APBB1IP (Amyloid beta A4 precursor protein-binding family B member 1-interacting protein), Equus caballus

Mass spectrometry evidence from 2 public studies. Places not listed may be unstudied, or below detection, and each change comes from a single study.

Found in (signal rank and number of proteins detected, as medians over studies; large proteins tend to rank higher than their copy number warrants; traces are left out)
* synovial fluid	no. 410 of 670 (1 study)
* common digital extensor tendon	no. 2400 of 3800 (1 study)
* deep digital flexor tendon	no. 2400 of 3900 (1 study)
* superficial digital flexor tendon	no. 2700 of 4600 (1 study)